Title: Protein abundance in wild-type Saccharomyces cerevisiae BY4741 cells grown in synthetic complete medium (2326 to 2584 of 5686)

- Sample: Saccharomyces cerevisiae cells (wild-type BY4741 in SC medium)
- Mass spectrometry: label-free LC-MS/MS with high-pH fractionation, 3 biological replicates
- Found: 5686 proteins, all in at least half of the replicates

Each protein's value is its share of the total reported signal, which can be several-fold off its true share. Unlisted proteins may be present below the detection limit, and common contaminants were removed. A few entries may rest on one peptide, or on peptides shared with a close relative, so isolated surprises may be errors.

Rank	Gene	Name	Abundance (ppm)
2326	LYP1	Lysine-specific permease	25
2327	RPF1	Ribosome production factor 1	25
2328	ENT5	Epsin-5	25
2329	VIN7_10608	Ski3p	25
2330	AST1	Protein AST1	25
2331	URA8	CTP synthase 2	25
2332	CDC9	DNA ligase 1	25
2333	DNF2	Phospholipid-transporting ATPase DNF2	25
2334	AIM24	Altered inheritance of mitochondria protein 24, mitochondrial	25
2335	SCO2	Protein SCO2, mitochondrial	25
2336	NNF1	Kinetochore-associated protein NNF1	25
2337	INP53	phosphoinositide 5-phosphatase	25
2338	MTD1	Methylenetetrahydrofolate dehydrogenase [NAD(+)]	25
2339	VPS53	Vacuolar protein sorting-associated protein 53	25
2340	YNL035C	Uncharacterized WD repeat-containing protein YNL035C	25
2341	YIP5	Protein YIP5	25
2342	SYO1	Synchronized import protein 1	25
2343	NMD5	Nonsense-mediated mRNA decay protein 5	25
2344	HXT2	High-affinity glucose transporter HXT2	25
2345	DLD1	D-lactate dehydrogenase [cytochrome] 1, mitochondrial	25
2346	ACF2	Glucan endo-1,3-beta-D-glucosidase 2	25
2347	AWRI1631_152690	YOR112Wp-like protein	24
2348	VIN7_9781	DNA mismatch repair protein MSH2	24
2349	PIH1	Protein interacting with Hsp90 1	24
2350	ULP1	Ubiquitin-like-specific protease 1	24
2351	BNA4	Kynurenine 3-monooxygenase	24
2352	SNT1	Probable DNA-binding protein SNT1	24
2353	RNA14	mRNA 3'-end-processing protein RNA14	24
2354	YML6	Large ribosomal subunit protein uL4m	24
2355	RFC3	Replication factor C subunit 3	24
2356	ENA1	Sodium/potassium exporting P-type ATPase 1	24
2357	MCM4	DNA replication licensing factor MCM4	24
2358	PDS5	Sister chromatid cohesion protein PDS5	24
2359	OXP1	5-oxoprolinase	24
2360	YTA12	Mitochondrial inner membrane m-AAA protease component YTA12	24
2361	VIN7_9877	Rod1p	24
2362	TY1B-NL1	Transposon Ty1-NL1 Gag-Pol polyprotein	24
2363	MRN1	RNA-binding protein MRN1	24
2364	SDC1	COMPASS component SDC1	24
2365	FMP41_2	oxaloacetate tautomerase	24
2366	SHE10	Outer spore wall assembly protein SHE10	24
2367	CDC73_2	Accessory factor associated with RNA polymerase II	24
2368	PCC1	EKC/KEOPS complex subunit PCC1	24
2369	BNI4	Protein BNI4	24
2370	BOS1	Protein transport protein BOS1	24
2371	PTC3	Protein phosphatase 2C homolog 3	24
2372	YLR283W	Uncharacterized protein YLR283W, mitochondrial	24
2373	YUH1	Ubiquitin carboxyl-terminal hydrolase YUH1	24
2374	ERO1	Endoplasmic oxidoreductin-1	24
2375	UTH1	Probable secreted beta-glucosidase UTH1	24
2376	HRK1_2	non-specific serine/threonine protein kinase	24
2377	VIN7_6966	Tan1p	24
2378	APN1	Apurinic-apyrimidinic endonuclease 1	24
2379	AFG2	ATPase family gene 2 protein	24
2380	NPL6_2	Chromatin structure-remodeling complex subunit RSC7	24
2381	HPA3_1	D-amino-acid N-acetyltransferase	24
2382	YPR127W	Putative pyridoxal reductase	24
2383	PUF6	Pumilio homology domain family member 6	24
2384	DOP1	Protein DOP1	24
2385	MRPL17	Large ribosomal subunit protein mL46	24
2386	ATG42	Vacuolar serine-type carboxypeptidase ATG42	24
2387	RML2	Large ribosomal subunit protein uL2m	24
2388	ISA1	Iron-sulfur assembly protein 1	24
2389	SCH9	Serine/threonine-protein kinase SCH9	24
2390	SNF5	SWI/SNF chromatin-remodeling complex subunit SNF5	24
2391	SRP21	Signal recognition particle subunit SRP21	23
2392	MTG1	Mitochondrial GTPase 1	23
2393	CNS1	Hsp70/Hsp90 co-chaperone CNS1	23
2394	CDC23	Anaphase-promoting complex subunit CDC23	23
2395	PIN4	RNA-binding protein PIN4	23
2396	JNM1	Nuclear migration protein JNM1	23
2397	RUD3	GRIP domain-containing protein RUD3	23
2398	SAM3	S-adenosylmethionine permease SAM3	23
2399	VIN7_7343	YGR203W-like protein	23
2400	MRPS16	Small ribosomal subunit protein bS16m	23
2401	TRS120	Trafficking protein particle complex II-specific subunit 120	23
2402	MRP51	Small ribosomal subunit protein bS1m	23
2403	QRI1	UDP-N-acetylglucosamine pyrophosphorylase	23
2404	EMC4	ER membrane protein complex subunit 4	23
2405	CAF40	Protein CAF40	23
2406	SGV1	Serine/threonine-protein kinase BUR1	23
2407	IMP4	U3 small nucleolar ribonucleoprotein protein IMP4	23
2408	VOA1	V0 assembly protein 1	23
2409	SHE2	SWI5-dependent HO expression protein 2	23
2410	SLU7	Pre-mRNA-splicing factor SLU7	23
2411	ARO9	Aromatic amino acid aminotransferase 2	23
2412	UTP14_2	U3 small nucleolar RNA-associated protein 14	23
2413	SMI1	Cell wall assembly regulator SMI1	23
2414	ERG5	C-22 sterol desaturase ERG5	23
2415	PAM16	Mitochondrial import inner membrane translocase subunit TIM16	23
2416	NMA1	Nicotinamide/nicotinic acid mononucleotide adenylyltransferase 1	23
2417	VIN7_8824	Chromatin structure-remodeling complex subunit SFH1	23
2418	TAT1	Valine/tyrosine/tryptophan amino-acid permease 1	23
2419	KIN2	Serine/threonine-protein kinase KIN2	23
2420	PKH1	Serine/threonine-protein kinase PKH1	23
2421	UTP4_2	U3 small nucleolar RNA-associated protein	23
2422	DJP1	DnaJ protein	23
2423	TRP1	N-(5'-phosphoribosyl)anthranilate isomerase	23
2424	RSM25	Small ribosomal subunit protein mS23	23
2425	TAF2	Transcription initiation factor TFIID subunit 2	23
2426	DNF1	Phospholipid-transporting ATPase DNF1	23
2427	DDI1	DNA damage-inducible protein 1	23
2428	SFH5_2	Phosphatidylinositol transfer protein SFH5	23
2429	RFC4	Replication factor C subunit 4	23
2430	VIN7_6640	1,4-alpha-glucan-branching enzyme	23
2431	RKM4	Ribosomal lysine N-methyltransferase 4	23
2432	MDG1	Signal transduction protein MDG1	23
2433	YPR089W	Dilute domain-containing protein YPR089W	22
2434	ECM16	Probable ATP-dependent RNA helicase DHR1	22
2435	NOC3	Nucleolar complex-associated protein 3	22
2436	VIN7_8025	Nucleolar protein 9	22
2437	GAL83_2	Galactose metabolism-protein	22
2438	MOG1	Nuclear import protein MOG1	22
2439	YBR287W	Uncharacterized transporter YBR287W	22
2440	PDE2	3',5'-cyclic-nucleotide phosphodiesterase 2	22
2441	MRPL13	Large ribosomal subunit protein mL50	22
2442	OST6	Dolichyl-diphosphooligosaccharide--protein glycosyltransferase subunit OST6	22
2443	PTI1	Protein PTI1	22
2444	FMP27	Protein FMP27, mitochondrial	22
2445	DUR1,2	Urea amidolyase	22
2446	NNR1	NAD(P)H-hydrate epimerase	22
2447	CIS3	Cell wall mannoprotein CIS3	22
2448	MMT1	Mitochondrial metal transporter 1	22
2449	MCM1	Pheromone receptor transcription factor	22
2450	POL12_2	DNA polymerase alpha subunit B	22
2451	ERB1	Ribosome biogenesis protein ERB1	22
2452	YDL057W	Putative uncharacterized protein YDL057W	22
2453	PNP1_2	Purine nucleoside phosphorylase	22
2454	PTK2	Serine/threonine-protein kinase PTK2/STK2	22
2455	COQ1_2	Coq1 putative hexaprenyl diphosphate synthase	22
2456	MRPL4	Large ribosomal subunit protein uL29m	22
2457	FLC2	Flavin carrier protein 2	22
2458	MXR1	Peptide methionine sulfoxide reductase	22
2459	CAP2	F-actin-capping protein subunit beta	22
2460	YER079W	Uncharacterized protein YER079W	22
2461	DAP2	Dipeptidyl aminopeptidase B	22
2462	YDR132C	Uncharacterized protein YDR132C	22
2463	CGR1	rRNA-processing protein CGR1	22
2464	VMA22	Vacuolar ATPase assembly protein VMA22	22
2465	MKS1	Negative regulator of RAS-cAMP pathway	22
2466	DBP7	ATP-dependent RNA helicase DBP7	22
2467	AMS1	Alpha-mannosidase	22
2468	CCR4_2	CCR4-Not complex 3'-5'-exoribonuclease subunit Ccr4	22
2469	PUT2	Delta-1-pyrroline-5-carboxylate dehydrogenase, mitochondrial	22
2470	UNG1	Uracil-DNA glycosylase	22
2471	PPH21	Serine/threonine-protein phosphatase PP2A-1 catalytic subunit	22
2472	GUT2	Glycerol-3-phosphate dehydrogenase, mitochondrial	22
2473	CUS1	Cold sensitive U2 snRNA suppressor 1	22
2474	VIN7_8480	Elongation factor 1 alpha-like protein	22
2475	YME2	Mitochondrial escape protein 2	22
2476	GPT2	Glycerol-3-phosphate O-acyltransferase 2	22
2477	PBP1_2	Poly(A)-binding protein binding protein	22
2478	TAF4	Transcription initiation factor TFIID subunit 4	22
2479	HMG1	3-hydroxy-3-methylglutaryl-coenzyme A reductase 1	22
2480	TOS1	Probable circularly permuted 1,3-beta-glucanase TOS1	22
2481	PRP19	Pre-mRNA-processing factor 19	22
2482	NFS1	Cysteine desulfurase, mitochondrial	22
2483	ADD66	Proteasome assembly chaperone 2	22
2484	VIN7_5712	Urea amidolyase	22
2485	VIN7_9560	YNL108C-like protein	22
2486	CMC2	COX assembly mitochondrial protein 2	22
2487	ARG3	Ornithine carbamoyltransferase	22
2488	SEC15	Exocyst complex component SEC15	22
2489	LPX1	Peroxisomal membrane protein LPX1	22
2490	YCR087C-A	UPF0743 protein YCR087C-A	22
2491	EMC10	Endoplasmic reticulum membrane protein complex subunit 10	22
2492	CTT1_2	Catalase	22
2493	UBP14	Ubiquitin carboxyl-terminal hydrolase 14	22
2494	PAR32	Protein PAR32	22
2495	UTP9	U3 small nucleolar RNA-associated protein 9	22
2496	BRE5	UBP3-associated protein BRE5	22
2497	VIN7_8955	Rsc9p	22
2498	ABP140	tRNA(Thr) (cytosine(32)-N(3))-methyltransferase	22
2499	MYO3	Myosin-3	22
2500	TAM41	Phosphatidate cytidylyltransferase, mitochondrial	21
2501	VIN7_7919	ATP-dependent RNA helicase eIF4A	21
2502	FSH3	Family of serine hydrolases 3	21
2503	MNN1	Alpha-1,3-mannosyltransferase MNN1	21
2504	GDH2_2	NAD-specific glutamate dehydrogenase	21
2505	UME6	Transcriptional regulatory protein UME6	21
2506	ACL4	Assembly chaperone of RPL4	21
2507	SRB2	Mediator of RNA polymerase II transcription subunit 20	21
2508	SKN1_2	Suppressor of kre null	21
2509	ERV46_2	Endoplasmic reticulum-Golgi intermediate compartment protein	21
2510	YBL028C	UPF0642 protein YBL028C	21
2511	CNE1	Calnexin homolog	21
2512	STF1	F(1)-ATPase inhibitor STF1, mitochondrial	21
2513	YFR016C	Uncharacterized protein YFR016C	21
2514	ALE1	Lysophospholipid acyltransferase	21
2515	RBA50	RNA polymerase II-associated protein RBA50	21
2516	VIN7_10553	YPR127W-like protein	21
2517	HXT6	Hexose transporter 6	21
2518	SIC1	Protein SIC1	21
2519	PBP4	Protein PBP4	21
2520	STB1	Protein STB1	21
2521	VIN7_6881	ATP-dependent RNA helicase	21
2522	TRM44	tRNA (uracil-O(2)-)-methyltransferase	21
2523	YGR026W	Uncharacterized membrane protein YGR026W	21
2524	ALB1	Ribosome biogenesis protein ALB1	21
2525	SUB1	RNA polymerase II transcriptional coactivator SUB1	21
2526	NCE103	Carbonic anhydrase	21
2527	YHR033W	Uncharacterized protein YHR033W	21
2528	MOT3	Transcriptional activator/repressor MOT3	21
2529	HSL7	Protein arginine N-methyltransferase HSL7	21
2530	VIN7_10442	Ncr1p	21
2531	POM152	Nucleoporin POM152	21
2532	PEX11	Peroxisomal membrane protein PMP27	21
2533	CCR4	CCR4-Not complex 3'-5'-exoribonuclease subunit Ccr4	21
2534	SLT2	Mitogen-activated protein kinase SLT2/MPK1	21
2535	GRE1	Protein GRE1	21
2536	BEM1	Bud emergence protein 1	21
2537	OM45	Mitochondrial outer membrane protein OM45	21
2538	LIP1	Ceramide synthase subunit LIP1	21
2539	GRX6	Monothiol glutaredoxin-6	21
2540	RET1	DNA-directed RNA polymerase III subunit RPC2	21
2541	MIC19	MICOS complex subunit MIC19	21
2542	PAM17	Presequence translocated-associated motor subunit PAM17, mitochondrial	21
2543	PYK2_2	Pyruvate kinase	21
2544	TYW1	S-adenosyl-L-methionine-dependent tRNA 4-demethylwyosine synthase	21
2545	CYM1_2	Presequence protease, mitochondrial	21
2546	NSA1	Ribosome biogenesis protein NSA1	21
2547	MSH3	DNA mismatch repair protein MSH3	21
2548	TRL1	tRNA ligase	21
2549	NAB2	Nuclear polyadenylated RNA-binding protein NAB2	21
2550	DAP1	Damage response protein 1	21
2551	YHR177W	Uncharacterized protein YHR177W	21
2552	GPA1	Guanine nucleotide-binding protein alpha-1 subunit	21
2553	RRP46_2	Exosome non-catalytic core subunit rrp46	21
2554	SHS1_2	Septin shs1	21
2555	TRS85	Trafficking protein particle complex III-specific subunit 85	21
2556	CDC14	Tyrosine-protein phosphatase CDC14	21
2557	ERG7	Lanosterol synthase ERG7	21
2558	DPH2	2-(3-amino-3-carboxypropyl)histidine synthase subunit 2	21
2559	CEP3	Centromere DNA-binding protein complex CBF3 subunit B	21
2560	CGI121	EKC/KEOPS complex subunit CGI121	21
2561	UBC7	Ubiquitin-conjugating enzyme E2 7	21
2562	SDH7_2	Succinate dehydrogenase assembly factor 3	21
2563	HMG2_2	3-hydroxy-3-methylglutaryl coenzyme A reductase	21
2564	SKI3	Superkiller protein 3	21
2565	RSC30	Chromatin structure-remodeling complex protein RSC30	20
2566	PHA2	Probable prephenate dehydratase	20
2567	VIN7_6223	Tma64p	20
2568	ARF3	ADP-ribosylation factor 3	20
2569	SWI5	Transcriptional factor SWI5	20
2570	MCM5	Minichromosome maintenance protein 5	20
2571	SKI2	Antiviral helicase SKI2	20
2572	IBA57	Iron-sulfur cluster assembly factor IBA57, mitochondrial	20
2573	UBX4	UBX domain-containing protein 4	20
2574	PEA2	Protein PEA2	20
2575	MRP1	Small ribosomal subunit protein mS43	20
2576	NUP100	Nucleoporin NUP100/NSP100	20
2577	NAT5	N-alpha-acetyltransferase NAT5	20
2578	K7_NAR1	Cytosolic Fe-S cluster assembly factor NAR1	20
2579	VIN7_7402	Slh1p	20
2580	ALG5	Dolichyl-phosphate beta-glucosyltransferase	20
2581	BEM2	GTPase-activating protein BEM2/IPL2	20
2582	GYP5	GTPase-activating protein GYP5	20
2583	VIN7_5547	Enoyl-[acyl-carrier-protein] reductase, mitochondrial	20
2584	FSF1	Sideroflexin FSF1	20